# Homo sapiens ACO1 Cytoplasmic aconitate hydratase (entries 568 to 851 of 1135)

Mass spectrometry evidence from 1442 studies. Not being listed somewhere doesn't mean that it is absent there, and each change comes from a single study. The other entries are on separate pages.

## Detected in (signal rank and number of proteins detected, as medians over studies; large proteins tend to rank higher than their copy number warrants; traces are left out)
- SEM cells | no. 1900 of 8100 (1 study)
- CD34+ bone marrow cells | no. 1400 of 4100 (1 study)
- RT-112 cells | no. 1100 of 2600 (1 study)
- motor cortex | no. 1200 of 3000 (1 study)
- amygdala | no. 890 of 1700 (1 study)
- SW1990 cells | no. 1800 of 7000 (1 study)
- DLD-1 cells | no. 1400 of 4200 (8 studies, middle half 1300 to 1700)
- HFF cells infected with parasites (Toxoplasma gondii with Homo sapiens) | no. 1400 of 4000 (1 study)
- BT-474 cells | no. 1700 of 5800 (4 studies, 640 to 3100)
- patient-derived glioblastoma cells | no. 1400 of 4100 (1 study)
- cultured breast cell line | no. 1800 of 6900 (1 study)
- 293T cells (Homo sapiens with Severe acute respiratory syndrome coronavirus 2) | no. 1900 of 7600 (1 study)
- neutrophils | no. 1400 of 3900 (2 studies, 720 to 2100)
- temporal artery | no. 1400 of 4200 (1 study)
- SF188 cells | no. 1200 of 2800 (1 study)
- outer annulus fibrosus | no. 860 of 1500 (1 study)
- DKFZ-BT40 cells | no. 1700 of 5600 (1 study)
- brainstem organoids | no. 1200 of 3000 (1 study)
- OVCAR-8 cells | no. 1700 of 6000 (1 study)
- AML blasts | no. 1700 of 5800 (2 studies, 1400 to 2000)
- ChiPS4 cells | no. 1400 of 3900 (1 study)
- SK-MEL-239 cells | no. 1500 of 4700 (1 study)
- high-grade glioma | no. 1300 of 3500 (2 studies, 1300 to 1400)
- WaGa cells (Homo sapiens with Merkel cell polyomavirus) | no. 1500 of 4200 (1 study)
- ML-2 cells | no. 1700 of 5800 (1 study)
- liver sinusoidal endothelial cells | no. 1900 of 6800 (1 study)
- bone marrow mesenchymal stromal cells | no. 1600 of 4800 (2 studies, 980 to 2100)
- medulla oblongata | no. 1200 of 2900 (1 study)
- Capan-2 cells | no. 1600 of 4900 (1 study)
- trophectoderm-like cells | no. 2100 of 8600 (1 study)
- QBI-293 cells | no. 1900 of 7000 (1 study)
- leukemic stem/progenitor cells | no. 2000 of 7800 (1 study)
- HFE cells | no. 920 of 1700 (1 study)
- head and neck squamous cell carcinoma tumor | no. 2200 of 9200 (1 study)
- myotubes | no. 1300 of 3500 (2 studies, 1000 to 1600)
- Ramos cells | no. 1700 of 5500 (4 studies, 1200 to 1800)
- HMC3 cells | no. 2000 of 8100 (2 studies, 470 to 3600)
- astrocytes (Homo sapiens with Severe acute respiratory syndrome coronavirus 2) | no. 1700 of 5600 (1 study)
- pelvis bone marrow | no. 1700 of 5500 (1 study)
- peripheral blood AML blasts | no. 1700 of 5500 (1 study)
- MM.1S cells | no. 1700 of 5600 (8 studies, middle half 1300 to 1800)
- HPDE cells | no. 1200 of 2500 (1 study)
- MCF10A cells | no. 1600 of 4500 (10 studies, middle half 1000 to 1800)
- temporal lobe | no. 1400 of 3800 (1 study)
- neuroblastoma cells | no. 920 of 1600 (1 study)
- 22Rv1 cells | no. 1700 of 5200 (7 studies, 780 to 3300)
- OCI-AML5 cells | no. 1800 of 5900 (1 study)
- hematopoietic stem cells | no. 1400 of 3500 (1 study)
- NB1 cells | no. 2100 of 8300 (2 studies, 1800 to 2500)
- cerebellum | no. 1400 of 3700 (4 studies, 1000 to 2000)
- trophoblast stem cells | no. 1700 of 5200 (2 studies, 1200 to 2100)
- H1944 cells | no. 1200 of 2700 (1 study)
- memory T cells | no. 1700 of 5500 (1 study)
- conventional CD4+ T cells | no. 1300 of 3000 (1 study)
- KM12 cells | no. 1800 of 5500 (2 studies, 540 to 3000)
- NCH82 cells | no. 1200 of 2600 (1 study)
- LPS141 cells | no. 1900 of 6600 (1 study)
- BT40 cells | no. 1600 of 4600 (1 study)
- Huh7 xenograft tumor (Homo sapiens with Mus musculus) | no. 1600 of 4400 (1 study)
- gingiva | no. 900 of 1400 (1 study)
- PC-3 and PC-3M cells | no. 1200 of 2600 (1 study)
- C3A cells | no. 1400 of 3400 (1 study)
- cerebellar cortex | no. 920 of 1500 (1 study)
- MO3.13 cells | no. 1200 of 2600 (2 studies, 1100 to 1300)
- pancreatic β-like cell spheroids | no. 1200 of 2400 (1 study)
- organotypic epidermis | no. 2000 of 6700 (1 study)
- NCI-H2030 cells | no. 1800 of 5600 (2 studies, 1000 to 2600)
- circulating osteoprogenitor cells | no. 1300 of 2900 (1 study)
- RERF-LC-KJ cells | no. 1400 of 3300 (1 study)
- dentate gyrus | no. 1700 of 4900 (1 study)
- ARPE-19 cells | no. 2000 of 6600 (2 studies, 1900 to 2100)
- HCC1937 cells | no. 1500 of 4100 (1 study)
- HD-MB03 cells | no. 1600 of 4300 (2 studies, 1300 to 1900)
- SUIT-2 cells | no. 1200 of 2500 (1 study)
- HEL cells | no. 1800 of 5500 (1 study)
- proximal tubular epithelial cells | no. 2000 of 6400 (1 study)
- ventricular zone | no. 1200 of 2600 (1 study)
- KYSE-270 cells | no. 2200 of 8300 (1 study)
- SCC61 cells | no. 1400 of 3300 (1 study)
- pluripotent stem cell-derived neurons | no. 1600 of 4100 (1 study)
- nasal epithelium ALI culture | no. 1600 of 4300 (1 study)
- OCI-AML2 cells | no. 1800 of 5200 (2 studies, 1400 to 2200)
- iPSC-derived cortical neurons | no. 1800 of 5500 (2 studies, 1700 to 2000)
- BPH1 cells | no. 990 of 1600 (1 study)
- OVCAR-3 cells | no. 2300 of 8700 (2 studies, 1400 to 3200)
- epidermis of skin equivalent | no. 1500 of 3700 (1 study)
- gastric tumor tissue immune cells | no. 1000 of 1600 (1 study)
- MD55A3 cells | no. 2200 of 7700 (1 study)
- astrocytes (Homo sapiens with Human immunodeficiency virus 1 with Severe acute respiratory syndrome coronavirus 2) | no. 1900 of 5600 (1 study)
- RD cells (Homo sapiens with Enterovirus A71) | no. 1300 of 2600 (1 study)
- frontal lobe | no. 1400 of 3000 (1 study)
- MOLM-13 cells | no. 1700 of 4800 (4 studies, 1400 to 2400)
- fibroblasts | no. 2100 of 6800 (5 studies, 250 to 2400)
- OCI-AML3 cells | no. 1700 of 4300 (3 studies, 1500 to 2300)
- A431 cells | no. 2000 of 6200 (4 studies, 1300 to 2900)
- HEK293T cells (Homo sapiens with Severe acute respiratory syndrome coronavirus 2) | no. 1800 of 5200 (1 study)
- iPSC-derived astrocytes | no. 2100 of 6900 (3 studies, 1200 to 2900)
- Mast97 cells | no. 2400 of 8700 (1 study)
- skin mast cells | no. 1400 of 2900 (1 study)
- sputum | no. 1100 of 1900 (2 studies, 1000 to 1200)
- adipose tissue mast cells | no. 1400 of 3000 (1 study)
- diffuse intrinsic pontine glioma cells | no. 1300 of 2600 (1 study)
- HL-60 cells | no. 1900 of 5500 (2 studies, 1500 to 2400)
- H4 neuroglioma cells | no. 1500 of 3500 (1 study)
- nasal epithelium ALI culture (Homo sapiens with Severe acute respiratory syndrome coronavirus 2) | no. 1700 of 4300 (1 study)
- brown adipocytes | no. 1400 of 3100 (1 study)
- 293T cells | no. 1900 of 5400 (2 studies)
- CD4+ T cells | no. 2300 of 7700 (3 studies, 1400 to 4900)
- ACH-3P cells | no. 1300 of 2600 (1 study)
- UMRC-2 cells | no. 1300 of 2400 (1 study)
- parietal cortex | no. 1600 of 3700 (1 study)
- surgical drain fluid | no. 1100 of 1700 (1 study)
- iPSC-derived endothelial cells | no. 2200 of 6700 (1 study)
- 451Lu cells | no. 1700 of 4000 (1 study)
- prostate cancer cells | no. 2400 of 8400 (2 studies, 1600 to 3200)
- WM239A cells | no. 2200 of 7200 (1 study)
- SU.86.86 cells | no. 2300 of 7900 (1 study)
- CD8+ T cells | no. 1300 of 2600 (1 study)
- AMO-1 cells | no. 1700 of 3900 (2 studies, 1600 to 1700)
- sensorimotor cortex | no. 1500 of 3200 (1 study)
- EOL-1 cells | no. 2000 of 5900 (1 study)
- brainstem | no. 1700 of 4000 (1 study)
- hepatocyte-like cells | no. 1500 of 3300 (1 study)
- cortical plate | no. 1400 of 2600 (1 study)
- bile duct | no. 1800 of 4600 (1 study)
- induced neurons | no. 2100 of 5900 (5 studies, 1200 to 2900)
- honeycomb cyst airway | no. 1600 of 3500 (1 study)
- skin-derived mast cells | no. 1700 of 4100 (1 study)
- substantia nigra | no. 1900 of 5000 (2 studies, 1600 to 2200)
- PANC-1 and stellate cell co-culture | no. 1200 of 2000 (1 study)
- KCNR cells | no. 2500 of 8700 (1 study)
- bone marrow | no. 1700 of 3800 (2 studies, 1300 to 2100)
- LUHMES cells | no. 1900 of 4700 (2 studies, 1300 to 2500)
- HEK293A cells | no. 1800 of 4400 (1 study)
- vertebra bone marrow | no. 2000 of 5400 (1 study)
- KMS-34 cells | no. 1900 of 4700 (1 study)
- VL-17A cells | no. 2200 of 6100 (1 study)
- temporal cortex | no. 1900 of 4800 (2 studies, 1800 to 2000)
- middle temporal gyrus | no. 1600 of 3200 (1 study)
- Purkinje cells | no. 1600 of 3400 (1 study)
- olfactory mucosa | no. 1600 of 3300 (1 study)
- monocyte-derived mature dendritic cells (Homo sapiens with Human alphaherpesvirus 2) | no. 1700 of 3900 (1 study)
- THP-1 cells | no. 2000 of 5100 (15 studies, middle half 1500 to 2300)
- intermediate monocytes | no. 1800 of 4100 (1 study)
- MIA PaCa-2 cells | no. 2200 of 6100 (9 studies, middle half 1100 to 2500)
- SH-SY5Y cells | no. 2500 of 7500 (10 studies, middle half 2200 to 2800)
- H1975 cells | no. 1600 of 3000 (1 study)
- CuFi-5 cells | no. 1700 of 3700 (1 study)
- iPSC-derived neurons | no. 2400 of 6800 (6 studies, 1400 to 2700)
- NLF cells | no. 1700 of 3600 (1 study)
- HEK293 cells | no. 2200 of 6000 (44 studies, middle half 1500 to 2700)
- myoblasts | no. 1500 of 2700 (2 studies, 1000 to 2000)
- monocytes (Homo sapiens with Zika virus) | no. 1500 of 2800 (1 study)
- regulatory T cells | no. 1600 of 3100 (1 study)
- OCI cells | no. 1500 of 2900 (1 study)
- T-REx-293 cells | no. 2400 of 7100 (2 studies, 1900 to 3000)
- A2780 cells | no. 2300 of 6100 (4 studies, 1100 to 3700)
- mature monocyte-derived dendritic cells (Homo sapiens with human herpesvirus 1) | no. 1800 of 3800 (1 study)
- occipital artery | no. 1900 of 4200 (1 study)
- SK-OV-3 cells | no. 1900 of 4400 (4 studies, 950 to 2600)
- pancreatic cancer cell lines | no. 1700 of 3500 (1 study)
- Hs 766T cells | no. 1500 of 2700 (1 study)
- neural stem cells | no. 2700 of 8400 (2 studies, 1800 to 3600)
- alveolar type 2 epithelial cells | no. 1500 of 2600 (1 study)
- AGS cells | no. 2100 of 5300 (3 studies, 1700 to 2600)
- HCT-15 cells | no. 2300 of 5900 (2 studies, 870 to 3700)
- cardiac microtissue | no. 1700 of 3300 (1 study)
- tumor-associated macrophages | no. 2000 of 4700 (2 studies, 470 to 3600)
- mature monocyte-derived dendritic cells | no. 1900 of 3800 (1 study)
- mammary xenograft tumor (Homo sapiens with Mus musculus) | no. 2700 of 8100 (1 study)
- RPMI-8226 cells | no. 2400 of 6200 (2 studies, 1900 to 2800)
- epidermis | no. 1500 of 2400 (2 studies, 1300 to 1700)
- SIG-M5 cells | no. 2300 of 5800 (1 study)
- MAST109 cells | no. 2800 of 8700 (1 study)
- esophageal epithelium | no. 1500 of 2500 (1 study)
- SK-MEL-147 cells | no. 2700 of 8000 (1 study)
- trigeminal ganglion | no. 1500 of 2300 (1 study)
- THP-1 cells (Homo sapiens with Mycobacterium marinum) | no. 1700 of 3100 (1 study)
- monocytes | no. 1700 of 3000 (3 studies, 1600 to 2100)
- Expi293F cells | no. 1800 of 3400 (1 study)
- LP-1 cells | no. 2800 of 8100 (1 study)
- OV231 cells | no. 2600 of 7200 (1 study)
- LN-18 cells | no. 1500 of 2300 (1 study)
- Burkitt lymphoma tumor | no. 2200 of 4900 (1 study)
- astrocytes | no. 2000 of 4000 (3 studies, 1000 to 2000)
- iPSC-derived podocytes | no. 1800 of 3400 (1 study)
- HaCaT cells (Homo sapiens with Human alphaherpesvirus 1) | no. 2400 of 5800 (1 study)
- SU-DIPGXIII cells | no. 1600 of 2600 (1 study)
- EGI-1 cells | no. 2400 of 5800 (1 study)
- monocyte-derived mature dendritic cells (Homo sapiens with Human alphaherpesvirus 1) | no. 2000 of 3900 (1 study)
- HGEK-16 gingival keratinocytes (Homo sapiens with Aggregatibacter aphrophilus) | no. 1800 of 3300 (1 study)
- Huh-7 Lunet cells | no. 1700 of 2700 (1 study)
- THP-1 cells (Homo sapiens with Semliki Forest virus) | no. 2300 of 4900 (1 study)
- skin organoid epidermis | no. 2700 of 7100 (1 study)
- C1R cells | no. 1500 of 2200 (1 study)
- CHME3 cells | no. 2000 of 3800 (1 study)
- differentiated neurons | no. 1900 of 3200 (1 study)
- blood neutrophils | no. 2100 of 4000 (6 studies, 1600 to 2400)
- melanoma tumor | no. 1700 of 2700 (1 study)
- thymus | no. 1800 of 3100 (1 study)
- adipose-derived stem cells | no. 1900 of 3100 (1 study)
- monocyte-derived mature dendritic cells | no. 2100 of 3900 (1 study)
- HGEK-16 gingival keratinocytes (Homo sapiens with Aggregatibacter aphrophilus with Aggregatibacter actinomycetemcomitans) | no. 2000 of 3300 (1 study)
- mature monocyte-derived dendritic cells (Homo sapiens with human herpesvirus 2) | no. 2100 of 3800 (1 study)
- OVSAHO cells | no. 2400 of 5000 (1 study)
- skin tumor | no. 2800 of 6500 (1 study)
- stem cell-derived islets | no. 2400 of 4700 (1 study)
- SQ20B cells | no. 2000 of 3200 (1 study)
- stratum corneum | no. 2100 of 3500 (1 study)
- SW480 and SW620 cells | no. 2100 of 3700 (1 study)
- neuroepithelial stem cells | no. 2000 of 3200 (1 study)
- myoblasts (Homo sapiens with Zika virus) | no. 2000 of 3300 (1 study)
- intrahepatic cholangiocarcinoma cell lines | no. 1800 of 2700 (1 study)
- CHLA-266 cells | no. 1900 of 2700 (1 study)
- HK-2 cells | no. 2400 of 4600 (2 studies, 2300 to 2500)
- low-density neutrophils | no. 2000 of 3100 (1 study)
- T cells | no. 2400 of 4200 (4 studies, 1000 to 3200)
- Flp-In 293 cells | no. 3200 of 7700 (1 study)
- CD8+ CAR-T cells | no. 3000 of 6400 (1 study)
- acute myeloid leukemia cells | no. 2400 of 4300 (1 study)
- HGEK-16 gingival keratinocytes | no. 2100 of 3100 (1 study)
- LGG275 astrocytoma cells | no. 2700 of 5300 (1 study)
- HaCaT cells | no. 3400 of 8400 (3 studies, 2500 to 4900)
- IGROV1 cells | no. 2700 of 5200 (1 study)
- naive pluripotent stem cells | no. 2500 of 4300 (1 study)
- intracellular in epithelial cells (Pseudomonas aeruginosa with Homo sapiens) | no. 2500 of 4200 (1 study)
- OMM2.5 cells | no. 2300 of 3400 (1 study)
- JHOC-5 cells | no. 3200 of 6900 (2 studies, 2900 to 3600)
- KURAMOCHI cells | no. 2900 of 5100 (1 study)
- PEO1 cells | no. 3200 of 6300 (1 study)
- iPSC-derived myoblasts | no. 3100 of 5700 (1 study)
- CaOV3 cells | no. 2900 of 5000 (1 study)
- HSMM-C3 cells | no. 2700 of 4100 (1 study)
- N/TERT-1 keratinocytes | no. 3500 of 6900 (1 study)
- NIH:OVCAR-3 cells | no. 3000 of 4900 (1 study)
- A375R cells | no. 3200 of 5600 (1 study)
- T2 cells | no. 3000 of 4700 (1 study)
- Flp-In T-REx 293 cells | no. 4000 of 8300 (1 study)
- CD4+ CAR-T cells | no. 3100 of 5100 (1 study)
- differentiated neural progenitor cells | no. 3400 of 5900 (1 study)
- SK-N-BE(2) cells (Homo sapiens with Human alphaherpesvirus 3) | no. 3500 of 5600 (1 study)
- SK-N-BE(2) cells | no. 3900 of 6600 (2 studies, 3400 to 4300)
- PLB-985 cells | no. 3700 of 5900 (1 study)
- BE(2)-C cells | no. 4800 of 7400 (1 study)

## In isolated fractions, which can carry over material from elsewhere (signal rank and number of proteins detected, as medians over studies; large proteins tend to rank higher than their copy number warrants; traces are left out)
- brain microvascular endothelial cells, extracellular vesicles | no. 48 of 1500 (1 study)
- breast adipose tissue, extracellular vesicles | no. 69 of 2300 (1 study)
- MDA-MB-231 cells, exosomes | no. 65 of 530 (1 study)
- fibroblasts, cytosol | no. 260 of 6100 (1 study)
- fibroblasts, cytosol (Homo sapiens with Murine respirovirus) | no. 260 of 5900 (1 study)
- HCT116 cells, extracellular vesicles | no. 91 of 630 (1 study)
- retina, lysis buffer extract | no. 260 of 4400 (1 study)
- SK-MEL-147 cells, extracellular vesicles | no. 89 of 500 (1 study)
- LS1034 cells, culture medium | no. 310 of 5700 (1 study)
- MHCCLM3 cells, extracellular vesicles | no. 160 of 1500 (1 study)
- IMR-90 cells, soluble fraction | no. 390 of 7100 (1 study)
- blood, depleted of abundant proteins | no. 130 of 710 (1 study)
- MHCC97L cells, extracellular vesicles | no. 190 of 1500 (1 study)
- MDA-MB-231 cells, sheddome supernatant | no. 240 of 2100 (1 study)
- LNCaP cells, extracellular vesicles | no. 330 of 3800 (1 study)
- liver, S9 fraction | no. 160 of 850 (1 study)
- RKO cells, culture medium | no. 270 of 2200 (1 study)
- engineered vascular tissue, soluble extract | no. 540 of 8100 (1 study)
- HBEC34-KT cells, culture medium | no. 430 of 5000 (1 study)
- T cells, extracellular vesicles | no. 140 of 560 (1 study)
- DiFi cells, supermeres | no. 200 of 1100 (2 studies, 54 to 350)
- blood plasma, depleted of abundant proteins | no. 230 of 1400 (3 studies, 200 to 730)
- trophectoderm stem cells, extracellular vesicles | no. 310 of 2300 (1 study)
- MDA-MB-231 cells, culture medium | no. 340 of 2800 (2 studies, 310 to 380)
- primary hepatocytes, culture medium | no. 190 of 870 (1 study)
- liver, low-speed pellet | no. 400 of 3600 (1 study)
- glioblastoma cells, culture medium | no. 330 of 2300 (2 studies, 170 to 490)
- engineered vascular tissue, ECM-enriched extract (guanidine) | no. 620 of 7800 (1 study)
- kidney machine perfusate, depleted of abundant proteins | no. 180 of 600 (1 study)
- gastric mucus, mucus | no. 230 of 970 (1 study)
- liver, RIPA-soluble fraction | no. 350 of 2200 (1 study)
- stomach, ultrafiltrate below 10 kDa | no. 310 of 1700 (1 study)
- retinal pigment epithelium, mitochondria-enriched fraction | no. 490 of 4100 (1 study)
- amniotic fluid, extracellular vesicles | no. 500 of 4100 (2 studies, 410 to 580)
- virions (Human betaherpesvirus 5 with Homo sapiens) | no. 410 of 2800 (1 study)
- vascular smooth muscle cells, extracellular vesicles | no. 490 of 3900 (1 study)
- MCF-7 cells, extracellular vesicles | no. 350 of 2000 (1 study)
- H2228 cells, culture medium | no. 290 of 1300 (1 study)
- retina, RIPA buffer extract | no. 560 of 4600 (1 study)
- Jurkat cells, extracellular vesicles | no. 540 of 4100 (2 studies, 500 to 570)